## EFNB1 Ephrin-B1, Bos taurus [A0A3Q1MMC0]

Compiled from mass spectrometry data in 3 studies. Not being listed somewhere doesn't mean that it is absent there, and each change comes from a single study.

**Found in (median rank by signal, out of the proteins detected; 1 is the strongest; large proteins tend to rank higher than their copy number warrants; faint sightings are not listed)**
testis; no. 2000 of 4400 (1 study)
arcuate nucleus; no. 2600 of 4300 (1 study)
kidney; no. 3300 of 5200 (1 study)